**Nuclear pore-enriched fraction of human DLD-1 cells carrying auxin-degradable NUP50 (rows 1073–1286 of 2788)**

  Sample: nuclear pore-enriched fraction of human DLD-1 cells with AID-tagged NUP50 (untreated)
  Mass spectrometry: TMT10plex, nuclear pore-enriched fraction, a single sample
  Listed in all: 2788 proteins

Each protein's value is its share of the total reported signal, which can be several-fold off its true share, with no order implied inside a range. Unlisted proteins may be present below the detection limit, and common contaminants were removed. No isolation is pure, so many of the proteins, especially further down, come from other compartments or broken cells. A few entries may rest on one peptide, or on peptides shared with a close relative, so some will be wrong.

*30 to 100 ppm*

| symbol | protein id | protein | known location |
| --- | --- | --- | --- |
| AAK1 | Q2M2I8 | AP2-associated protein kinase 1 | cell membrane and membrane |
| ABRAXAS1 | Q6UWZ7 | BRCA1-A complex subunit Abraxas 1 | nucleus |
| AGRN | O00468 | Agrin | secreted and extracellular space |
| AKAP17A | Q02040 | A-kinase anchor protein 17A | nucleus |
| ALDH16A1 | Q8IZ83 | Aldehyde dehydrogenase family 16 member A1 |  |
| AP3M1 | Q9Y2T2 | AP-3 complex subunit mu-1 | Golgi and cytoplasmic vesicle membrane |
| APPL2 | Q8NEU8 | DCC-interacting protein 13-beta | early endosome membrane and nucleus |
| ARHGAP17 | Q68EM7 | Rho GTPase-activating protein 17 | membrane and cytoplasm |
| ARID4B | Q4LE39 | AT-rich interactive domain-containing protein 4B | nucleus and cytoplasm |
| ARL6IP4 | Q66PJ3 | ADP-ribosylation factor-like protein 6-interacting protein 4 | nucleus and nucleolus |
| ASAP1 | Q9ULH1 | Arf-GAP with SH3 domain, ANK repeat and PH domain-containing protein 1 | cytoplasm and membrane |
| ATP1A1 | P05023 | Sodium/potassium-transporting ATPase subunit alpha-1 | cell membrane and basolateral cell membrane |
| ATP5F1B | P06576 | ATP synthase F(1) complex subunit beta, mitochondrial | mitochondrion |
| ATP6V1B2 | P21281 | V-type proton ATPase subunit B, brain isoform | apical cell membrane and melanosome |
| ATP8B1 | O43520 | Phospholipid-transporting ATPase IC | cell membrane and apical cell membrane |
| BBX | Q8WY36 | HMG box transcription factor BBX | nucleus |
| BICRA | Q9NZM4 | BRD4-interacting chromatin-remodeling complex-associated protein | nucleus |
| BRD7 | Q9NPI1 | Bromodomain-containing protein 7 | nucleus and chromosome |
| BRD9 | Q9H8M2 | Bromodomain-containing protein 9 | nucleus |
| BRMS1L | Q5PSV4 | Breast cancer metastasis-suppressor 1-like protein | nucleus |
| BTAF1 | O14981 | TATA-binding protein-associated factor 172 | nucleus |
| BUD31 | P41223 | Protein BUD31 homolog | nucleus |
| BYSL | Q13895 | Bystin | cytoplasm and nucleus |
| C2orf49 | Q9BVC5 | Ashwin | nucleus |
| CAAP1 | Q9H8G2 | Caspase activity and apoptosis inhibitor 1 |  |
| CACTIN | Q8WUQ7 | Splicing factor Cactin | nucleus and cytoplasm |
| CAD | P27708 | Multifunctional protein CAD | cytoplasm and nucleus |
| CALCOCO2 | Q13137 | Calcium-binding and coiled-coil domain-containing protein 2 | cytoplasm and perinuclear region |
| CBX2 | Q14781 | Chromobox protein homolog 2 | nucleus and chromosome |
| CC2D1A | Q6P1N0 | Coiled-coil and C2 domain-containing protein 1A | cytoplasm and nucleus |
| CCDC50 | Q8IVM0 | Coiled-coil domain-containing protein 50 | cytoplasm |
| CCN2 | P29279 | CCN family member 2 | secreted and extracellular space |
| CCT2 | P78371 | T-complex protein 1 subunit beta | cytoplasm |
| CCT3 | P49368 | T-complex protein 1 subunit gamma | cytoplasm |
| CCT7 | Q99832 | T-complex protein 1 subunit eta | cytoplasm |
| CDK8 | P49336 | Cyclin-dependent kinase 8 | nucleus |
| CENPU | Q71F23 | Centromere protein U | cytoplasm and nucleus |
| CEP128 | Q6ZU80 | Centrosomal protein of 128 kDa | cytoplasm and cytoskeleton |
| CEP192 | Q8TEP8 | Centrosomal protein of 192 kDa | cytoplasm and cytoskeleton |
| CEP250 | Q9BV73 | Centrosome-associated protein CEP250 | cytoplasm and perinuclear region |
| CEP350 | Q5VT06 | Centrosome-associated protein 350 | cytoplasm and cytoskeleton |
| CHID1 | Q9BWS9 | Chitinase domain-containing protein 1 | secreted and lysosome |
| CLP1 | Q92989 | Polyribonucleotide 5'-hydroxyl-kinase Clp1 | nucleus |
| CNN2 | Q99439 | Calponin-2 |  |
| CPSF3 | Q9UKF6 | Cleavage and polyadenylation specificity factor subunit 3 | nucleus |
| CREB1 | P16220 | Cyclic AMP-responsive element-binding protein 1 | nucleus |
| CRNKL1 | Q9BZJ0 | Crooked neck-like protein 1 | nucleus |
| CUL1 | Q13616 | Cullin-1 |  |
| CUSTOS | Q96C57 | Protein CUSTOS | nucleus |
| CUTC | Q9NTM9 | Copper homeostasis protein cutC homolog | cytoplasm and nucleus |
| CWC15 | Q9P013 | Spliceosome-associated protein CWC15 homolog | nucleus |
| DDOST | P39656 | Dolichyl-diphosphooligosaccharide--protein glycosyltransferase 48 kDa subunit | endoplasmic reticulum |
| DDX19A | Q9NUU7 | ATP-dependent RNA helicase DDX19A | cytoplasm and nucleus |
| DDX42 | Q86XP3 | ATP-dependent RNA helicase DDX42 | cytoplasm and nucleus |
| DDX55 | Q8NHQ9 | ATP-dependent RNA helicase DDX55 | nucleus and nucleoplasm |
| DECR1 | Q16698 | 2,4-dienoyl-CoA reductase [(3E)-enoyl-CoA-producing], mitochondrial | mitochondrion |
| DHX16 | O60231 | Pre-mRNA-splicing factor ATP-dependent RNA helicase DHX16 | nucleus and nucleoplasm |
| DHX36 | Q9H2U1 | ATP-dependent DNA/RNA helicase DHX36 | nucleus and cytoplasm |
| DIS3 | Q9Y2L1 | Exosome complex exonuclease RRP44 | cytoplasm and nucleus |
| DNTTIP1 | Q9H147 | Deoxynucleotidyltransferase terminal-interacting protein 1 | nucleus |
| DOCK8 | Q8NF50 | Dedicator of cytokinesis protein 8 | cytoplasm and cell membrane |
| EHHADH | Q08426 | Peroxisomal bifunctional enzyme | peroxisome |
| EIF3D | O15371 | Eukaryotic translation initiation factor 3 subunit D | cytoplasm |
| EIF3H | O15372 | Eukaryotic translation initiation factor 3 subunit H | cytoplasm |
| EIF3I | Q13347 | Eukaryotic translation initiation factor 3 subunit I | cytoplasm |
| EIF4B | P23588 | Eukaryotic translation initiation factor 4B |  |
| ELAVL1 | Q15717 | ELAV-like protein 1 | cytoplasm and nucleus |
| EML3 | Q32P44 | Echinoderm microtubule-associated protein-like 3 | cytoplasm and cytoskeleton |
| EPC2 | Q52LR7 | Enhancer of polycomb homolog 2 | nucleus |
| ERBIN | Q96RT1 | Erbin | cell junction and hemidesmosome |
| ERH | P84090 | Enhancer of rudimentary homolog | nucleus |
| ERLIN2 | O94905 | Erlin-2 | endoplasmic reticulum |
| EXOSC1 | Q9Y3B2 | Exosome complex component CSL4 | nucleus and nucleolus |
| EXOSC5 | Q9NQT4 | Exosome complex component RRP46 | nucleus and nucleolus |
| EXOSC6 | Q5RKV6 | Exosome complex component MTR3 | cytoplasm and nucleus |
| F11R | Q9Y624 | Junctional adhesion molecule A | cell junction and tight junction |
| FAM169A | Q9Y6X4 | Soluble lamin-associated protein of 75 kDa | nucleus |
| FAM83H | Q6ZRV2 | Protein FAM83H | cytoplasm and cytoskeleton |
| FAM98A | Q8NCA5 | Protein FAM98A |  |
| FAM98B | Q52LJ0 | Protein FAM98B | nucleus and cytoplasm |
| FHL2 | Q14192 | Four and a half LIM domains protein 2 | cytoplasm and nucleus |
| FSAF1 | Q8NDD1 | 40S small subunit processome assembly factor 1 | chromosome and nucleus |
| FXR2 | P51116 | RNA-binding protein FXR2 | cytoplasm and cytoplasmic ribonucleoprotein granule |
| G3BP1 | Q13283 | Ras GTPase-activating protein-binding protein 1 | cytoplasm and cytosol |
| G3BP2 | Q9UN86 | Ras GTPase-activating protein-binding protein 2 | cytoplasm and stress granule |
| GIPC1 | O14908 | PDZ domain-containing protein GIPC1 | cytoplasm and membrane |
| GTF2H4 | Q92759 | General transcription factor IIH subunit 4 | nucleus |
| HBS1L | Q9Y450 | HBS1-like protein | cytoplasm |
| HELLS | Q9NRZ9 | Lymphoid-specific helicase | nucleus |
| HMGN3 | Q15651 | High mobility group nucleosome-binding domain-containing protein 3 | nucleus |
| HMGXB4 | Q9UGU5 | HMG domain-containing protein 4 | nucleus |
| HNRNPH3 | P31942 | Heterogeneous nuclear ribonucleoprotein H3 | nucleus |
| HNRNPUL2 | Q1KMD3 | Heterogeneous nuclear ribonucleoprotein U-like protein 2 | nucleus |
| HPF1 | Q9NWY4 | Histone PARylation factor 1 | chromosome and nucleus |
| ILK | Q13418 | Scaffold protein ILK | cell junction and focal adhesion |
| INTS3 | Q68E01 | Integrator complex subunit 3 | nucleus and cytoplasm |
| JUNB | P17275 | Transcription factor JunB | nucleus |
| KAT2B | Q92831 | Histone acetyltransferase KAT2B | nucleus and cytoplasm |
| KCTD18 | Q6PI47 | BTB/POZ domain-containing protein KCTD18 |  |
| KIDINS220 | Q9ULH0 | Kinase D-interacting substrate of 220 kDa | membrane and late endosome |
| KLHDC4 | Q8TBB5 | Kelch domain-containing protein 4 |  |
| KMT2A | Q03164 | Histone-lysine N-methyltransferase 2A | nucleus |
| KMT2C | Q8NEZ4 | Histone-lysine N-methyltransferase 2C | nucleus |
| KPNA2 | P52292 | Importin subunit alpha-1 | cytoplasm and nucleus |
| LAMA5 | O15230 | Laminin subunit alpha-5 | secreted and extracellular space |
| LAMB1 | P07942 | Laminin subunit beta-1 | secreted and extracellular space |
| LARP1 | Q6PKG0 | La-related protein 1 | cytoplasm and cytoplasmic granule |
| LARS1 | Q9P2J5 | Leucine--tRNA ligase, cytoplasmic | cytoplasm |
| LEO1 | Q8WVC0 | RNA polymerase-associated protein LEO1 | nucleus |
| LLGL2 | Q6P1M3 | LLGL scribble cell polarity complex component 2 | cytoplasm |
| LRRFIP2 | Q9Y608 | Leucine-rich repeat flightless-interacting protein 2 |  |
| LZTS2 | Q9BRK4 | Leucine zipper putative tumor suppressor 2 | cytoplasm and cytoskeleton |
| MAK16 | Q9BXY0 | Protein MAK16 homolog | nucleus and nucleolus |
| MDC1 | Q14676 | Mediator of DNA damage checkpoint protein 1 | nucleus and chromosome |
| MED25 | Q71SY5 | Mediator of RNA polymerase II transcription subunit 25 | nucleus |
| MED8 | Q96G25 | Mediator of RNA polymerase II transcription subunit 8 | nucleus |
| MEN1 | O00255 | Menin | nucleus |
| MORF4L1 | Q9UBU8 | Mortality factor 4-like protein 1 | nucleus |
| MSH3 | P20585 | DNA mismatch repair protein Msh3 |  |
| MUC5AC | P98088 | Mucin-5AC | secreted |
| MYADM | Q96S97 | Myeloid-associated differentiation marker | membrane |
| MYO5C | Q9NQX4 | Unconventional myosin-Vc |  |
| NCAPD2 | Q15021 | Condensin complex subunit 1 | nucleus and cytoplasm |
| NCAPH | Q15003 | Condensin complex subunit 2 | nucleus and cytoplasm |
| NFIA | Q12857 | Nuclear factor 1 A-type | nucleus |
| NFIC | P08651 | Nuclear factor 1 C-type | nucleus |
| NIFK | Q9BYG3 | MKI67 FHA domain-interacting nucleolar phosphoprotein | nucleus and nucleolus |
| NKTR | P30414 | NK-tumor recognition protein | cell membrane |
| NOS1AP | O75052 | Carboxyl-terminal PDZ ligand of neuronal nitric oxide synthase protein | cell projection and filopodium |
| NUMB | P49757 | Protein numb homolog | cell membrane and endosome membrane |
| ODF2 | Q5BJF6 | Outer dense fiber protein 2 | cytoplasm and cytoskeleton |
| PALLD | Q8WX93 | Palladin | cytoplasm and cytoskeleton |
| PES1 | O00541 | Pescadillo homolog | nucleus and nucleolus |
| PFN1 | P07737 | Profilin-1 | cytoplasm and cytoskeleton |
| PGAM5 | Q96HS1 | Serine/threonine-protein phosphatase PGAM5, mitochondrial | mitochondrion |
| PGK1 | P00558 | Phosphoglycerate kinase 1 | cytoplasm and cytosol |
| PHC3 | Q8NDX5 | Polyhomeotic-like protein 3 | nucleus |
| PHF14 | O94880 | PHD finger protein 14 | nucleus and chromosome |
| PHGDH | O43175 | D-3-phosphoglycerate dehydrogenase |  |
| PIK3C2A | O00443 | Phosphatidylinositol 4-phosphate 3-kinase C2 domain-containing subunit alpha | cell membrane and cytoplasmic vesicle |
| PINX1 | Q96BK5 | PIN2/TERF1-interacting telomerase inhibitor 1 | nucleus and nucleolus |
| PLK1 | P53350 | Serine/threonine-protein kinase PLK1 | nucleus and chromosome |
| PLOD1 | Q02809 | Procollagen-lysine,2-oxoglutarate 5-dioxygenase 1 | rough endoplasmic reticulum membrane |
| PNISR | Q8TF01 | Arginine/serine-rich protein PNISR | nucleus |
| PNO1 | Q9NRX1 | RNA-binding protein PNO1 | nucleus and nucleolus |
| PODXL | O00592 | Podocalyxin | apical cell membrane and cell projection |
| POLR1C | O15160 | DNA-directed RNA polymerases I and III subunit RPAC1 | nucleus and nucleolus |
| POLR2B | P30876 | DNA-directed RNA polymerase II subunit RPB2 | nucleus |
| PPFIBP1 | Q86W92 | Liprin-beta-1 | cytoplasm and cell cortex |
| PPP1CB | P62140 | Serine/threonine-protein phosphatase PP1-beta catalytic subunit | cytoplasm and nucleus |
| PPP1R21 | Q6ZMI0 | Protein phosphatase 1 regulatory subunit 21 | early endosome |
| PPP1R8 | Q12972 | Nuclear inhibitor of protein phosphatase 1 | nucleus and cytoplasm |
| PRPF31 | Q8WWY3 | U4/U6 small nuclear ribonucleoprotein Prp31 | nucleus and cajal body |
| PTBP3 | O95758 | Polypyrimidine tract-binding protein 3 |  |
| PTPN2 | P17706 | Tyrosine-protein phosphatase non-receptor type 2 | endoplasmic reticulum and nucleus |
| RBM12B | Q8IXT5 | RNA-binding protein 12B |  |
| RBM19 | Q9Y4C8 | Probable RNA-binding protein 19 | nucleus and nucleolus |
| RNGTT | O60942 | mRNA-capping enzyme | nucleus |
| RPA2 | P15927 | Replication protein A 32 kDa subunit | nucleus and pml body |
| RPL18 | Q07020 | Large ribosomal subunit protein eL18 | cytoplasm and cytosol |
| RPL21 | P46778 | Large ribosomal subunit protein eL21 | cytoplasm and cytosol |
| RPL27A | P46776 | Large ribosomal subunit protein uL15 | cytoplasm |
| RPS10 | P46783 | Small ribosomal subunit protein eS10 | cytoplasm and nucleus |
| RPS14 | P62263 | Small ribosomal subunit protein uS11 | cytoplasm and nucleus |
| RPS16 | P62249 | Small ribosomal subunit protein uS9 | cytoplasm and nucleus |
| RPS23 | P62266 | Small ribosomal subunit protein uS12 | cytoplasm and cytosol |
| RRP7A | Q9Y3A4 | Ribosomal RNA-processing protein 7 homolog A | nucleus and nucleolus |
| RYBP | Q8N488 | RING1 and YY1-binding protein | nucleus and cytoplasm |
| SCAF11 | Q99590 | Protein SCAF11 | nucleus |
| SDCBP | O00560 | Syntenin-1 | cell junction and focal adhesion |
| SEC23B | Q15437 | Protein transport protein Sec23B | cytoplasmic vesicle and copii-coated vesicle membrane |
| SEC24C | P53992 | Protein transport protein Sec24C | cytoplasmic vesicle and copii-coated vesicle membrane |
| SETD2 | Q9BYW2 | Histone-lysine N-methyltransferase SETD2 | nucleus and chromosome |
| SETX | Q7Z333 | Probable helicase senataxin | nucleus and nucleoplasm |
| SH3BP4 | Q9P0V3 | SH3 domain-binding protein 4 | membrane and clathrin-coated pit |
| SHCBP1 | Q8NEM2 | SHC SH2 domain-binding protein 1 | midbody and cytoplasm |
| SIRT6 | Q8N6T7 | NAD-dependent protein deacylase sirtuin-6 | nucleus and chromosome |
| SLC25A6 | P12236 | ADP/ATP translocase 3 | mitochondrion and membrane |
| SLC2A1 | P11166 | Solute carrier family 2, facilitated glucose transporter member 1 | cell membrane and melanosome |
| SLC3A2 | P08195 | Amino acid transporter heavy chain SLC3A2 | apical cell membrane and cell membrane |
| SNRPD1 | P62314 | Small nuclear ribonucleoprotein Sm D1 | cytoplasm and cytosol |
| SNRPF | P62306 | Small nuclear ribonucleoprotein F | cytoplasm and cytosol |
| SPOUT1 | Q5T280 | 28S rRNA (uridine-N(3))-methyltransferase | cytoplasm and cytoskeleton |
| SRP72 | O76094 | Signal recognition particle subunit SRP72 | cytoplasm and endoplasmic reticulum |
| STAU1 | O95793 | Double-stranded RNA-binding protein Staufen homolog 1 | cytoplasm and rough endoplasmic reticulum |
| SYNE2 | Q8WXH0 | Nesprin-2 | nucleus and sarcoplasmic reticulum membrane |
| TAF3 | Q5VWG9 | Transcription initiation factor TFIID subunit 3 | nucleus |
| TAF7 | Q15545 | Transcription initiation factor TFIID subunit 7 | nucleus |
| TBL2 | Q9Y4P3 | Transducin beta-like protein 2 |  |
| TMEM43 | Q9BTV4 | Transmembrane protein 43 | endoplasmic reticulum and nucleus |
| TNS4 | Q8IZW8 | Tensin-4 | cell junction and focal adhesion |
| TOR1AIP1 | Q5JTV8 | Torsin-1A-interacting protein 1 | nucleus |
| TRMT6 | Q9UJA5 | tRNA (adenine(58)-N(1))-methyltransferase non-catalytic subunit TRM6 | nucleus |
| TUBB3 | Q13509 | Tubulin beta-3 chain | cytoplasm and cytoskeleton |
| TUFM | P49411 | Elongation factor Tu, mitochondrial | mitochondrion |
| UBA1 | P22314 | Ubiquitin-like modifier-activating enzyme 1 | cytoplasm and mitochondrion |
| UCHL5 | Q9Y5K5 | Ubiquitin carboxyl-terminal hydrolase isozyme L5 | cytoplasm and nucleus |
| UPF1 | Q92900 | Regulator of nonsense transcripts 1 | cytoplasm and p-body |
| USP7 | Q93009 | Ubiquitin carboxyl-terminal hydrolase 7 | nucleus and cytoplasm |
| UTY | O14607 | Histone demethylase UTY | nucleus |
| VDAC3 | Q9Y277 | Non-selective voltage-gated ion channel VDAC3 | mitochondrion and membrane |
| VPS72 | Q15906 | Vacuolar protein sorting-associated protein 72 homolog | nucleus |
| WASF2 | Q9Y6W5 | Actin-binding protein WASF2 | cytoplasm and cytoskeleton |
| WDR46 | O15213 | WD repeat-containing protein 46 | nucleus and nucleolus |
| WDR48 | Q8TAF3 | WD repeat-containing protein 48 | nucleus and cytoplasm |
| WWP2 | O00308 | NEDD4-like E3 ubiquitin-protein ligase WWP2 | nucleus |
| YBX1 | P67809 | Y-box-binding protein 1 | cytoplasm and nucleus |
| YEATS2 | Q9ULM3 | YEATS domain-containing protein 2 | nucleus |
| YWHAZ | P63104 | 14-3-3 protein zeta/delta | cytoplasm and melanosome |
| ZC3H18 | Q86VM9 | Zinc finger CCCH domain-containing protein 18 | nucleus |
| ZCCHC9 | Q8N567 | Zinc finger CCHC domain-containing protein 9 | nucleus and nucleolus |
| ZHX2 | Q9Y6X8 | Zinc fingers and homeoboxes protein 2 | nucleus |
| ZNF451 | Q9Y4E5 | E3 SUMO-protein ligase ZNF451 | nucleus and pml body |
| ZNF609 | O15014 | Zinc finger protein 609 | nucleus |